Title: Drosophila S2 cell proteins captured by poly(I:C) versus poly(C)

Lysates of Drosophila melanogaster S2 cells were incubated with poly(I:C), a synthetic double-stranded RNA analogue made by annealing poly(I) to poly(C) agarose beads, or with poly(C) beads alone, and the bound proteins were identified by mass spectrometry. In insects long double-stranded RNA is processed by Dicer-2 and its partners into small interfering RNAs, a central antiviral defence.

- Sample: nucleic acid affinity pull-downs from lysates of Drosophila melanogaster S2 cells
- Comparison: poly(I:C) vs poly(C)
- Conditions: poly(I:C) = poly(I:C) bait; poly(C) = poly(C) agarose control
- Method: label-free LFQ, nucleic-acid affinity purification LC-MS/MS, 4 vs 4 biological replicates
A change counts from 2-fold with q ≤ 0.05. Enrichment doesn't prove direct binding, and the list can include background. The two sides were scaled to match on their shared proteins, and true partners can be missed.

Of 662 proteins compared, 60 were enriched.

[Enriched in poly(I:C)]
Double-stranded RNA-specific editase Adar (Adar): 590x, 4/4 agree, q=6e-09; CCHC-type zinc finger nucleic acid binding protein (CNBP): 240x, 4/4 agree, q=9e-07; LD06392p (r2d2): 82x, 4/4 agree, q=3e-06; Serine/threonine-protein kinase Tao (Tao): 82x, 4/4 agree, q=9e-07; Veneno (Veneno): 21x, 4/4 agree, q=1e-08; Endoribonuclease Dcr-2 (Dcr-2): 19x, 4/4 agree, q=0.0002; Blanks (blanks): 18x, 4/4 agree, q=2e-07; Protein Loquacious (loqs): 17x, 4/4 agree, q=4e-06; DISCO interacting protein 1, isoform D (DIP1): 11x, 4/4 agree, q=7e-06; Coilin (coil): 8.9x, 4/4 agree, q=3e-06; Maternal effect protein staufen (stau): 7.7x, 4/4 agree, q=2e-07; Interleukin enhancer-binding factor 2 homolog (CG5641): 7.5x, 4/4 agree, q=3e-06; Sterile20-like kinase, isoform B (Slik): 6.9x, 4/4 agree, q=2e-05; Poly(U)-binding-splicing factor hfp (hfp): 6.5x, 4/4 agree, q=2e-06; LD22662p (SNF4Agamma): 6.3x, 4/4 agree, q=0.0008; Zinc-finger protein at 72D, isoform B (Zn72D): 5.5x, 4/4 agree, q=3e-06; Protein slit (sli): 5x, 4/4 agree, q=3e-06; RNA-binding protein cabeza (caz): 4.6x, 4/4 agree, q=0.0004; LD29830p (Srp54): 4.2x, 4/4 agree, q=7e-05.
J domain-containing protein CG6693 (CG6693): 4.2x, 4/4 agree, q=3e-05; Uncharacterized protein, isoform A (Dmel\CG5877): 4x, 4/4 agree, q=0.002; Moesin/ezrin/radixin homolog 1 (yrt): 4x, 4/4 agree, q=5e-05; RNA helicase (Dmel\CG7878): 3.8x, 4/4 agree, q=7e-05; RNA helicase (Mtr4): 3.7x, 4/4 agree, q=0.002; Dosage compensation regulator mle (mle): 3.6x, 4/4 agree, q=0.0001; Chromodomain-helicase-DNA-binding protein 1 (Chd1): 3.6x, 4/4 agree, q=0.008; TAR DNA-binding protein 43 (TBPH): 3.2x, 4/4 agree, q=0.008; Small ribosomal subunit protein uS10 (RpS20): 3.1x, 4/4 agree, q=0.005; Cleavage and polyadenylation specificity factor subunit 5 (Cpsf5): 3x, 4/4 agree, q=0.02; Moesin/ezrin/radixin homolog 1 (Cdep): 2.9x, 4/4 agree, q=3e-05; FI21118p1 (Dmel\CG4887): 2.9x, 4/4 agree, q=0.01; No long nerve cord, isoform C (nolo): 2.9x, 4/4 agree, q=0.0002; FI21285p1 (Upf3): 2.8x, 4/4 agree, q=0.004; D19A (D19A): 2.8x, 4/4 agree, q=0.0007; non-specific serine/threonine protein kinase (Tlk): 2.8x, 4/4 agree, q=0.0002; Zinc finger matrin-type protein CG9776 (CG9776): 2.8x, 3/3 agree, q=0.02; Histone H2B (His2B): 2.7x, 4/4 agree, q=0.0007; Purine-rich binding protein-alpha, isoform B (Pur-alpha): 2.6x, 4/4 agree, q=0.008.
ATP-dependent RNA helicase DHX8 (pea): 2.6x, 4/4 agree, q=0.005; Caper, isoform A (Caper): 2.6x, 4/4 agree, q=0.0005; LD23870p (RnpS1): 2.6x, 4/4 agree, q=0.01; LD23072p (pasha): 2.5x, 4/4 agree, q=0.0003; Branchpoint-bridging protein (SF1): 2.4x, 4/4 agree, q=0.02; Histone H2A (His2A): 2.4x, 4/4 agree, q=0.02; FI21236p1 (rump): 2.3x, 4/4 agree, q=0.0003; Pre-mRNA-splicing factor 38 (Dmel\CG1622): 2.3x, 2/2 agree, q=0.04; Lariat debranching enzyme (ldbr): 2.3x, 4/4 agree, q=0.0007; LD32469p (SC35): 2.3x, 4/4 agree, q=0.005; Casein kinase I isoform alpha (CkIalpha): 2.3x, 4/4 agree, q=0.05; LD33178p (CG12258): 2.2x, 4/4 agree, q=0.004; Histone H4 (His4): 2.1x, 4/4 agree, q=0.02; Small ribosomal subunit protein uS9m (mRpS9): 2.1x, 3/3 agree, q=0.02; RNA helicase (Rhau): 2x, 4/4 agree, q=0.01; Cleavage and polyadenylation specificity factor subunit 6 (Cpsf6): 2x, 4/4 agree, q=0.002.

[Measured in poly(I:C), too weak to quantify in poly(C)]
Endoribonuclease Dcr-1 (Dcr-1): 4/4 replicates; RE31520p (Dmel\CG9667): 4/4 replicates; Pre-mRNA-splicing factor syf1 homolog (fand): 4/4 replicates; Tyrosyl-DNA phosphodiesterase 1 (Tdp1): 4/4 replicates; Peptidyl-prolyl cis-trans isomerase E (cyp33): 4/4 replicates; DNA-directed RNA polymerases I, II, and III subunit RPABC5 (Polr2L): 4/4 replicates.

The antiviral RNA interference machinery is strongly enriched: Dcr-2 with its partners r2d2 and loqs. The microRNA-processing Dicer, Dcr-1, was detected only on poly(I:C). The RNA editing enzyme Adar and the double-stranded RNA-binding protein staufen also bind preferentially. Tao, the fly counterpart of the mammalian TAO kinases, is 81.5-fold enriched.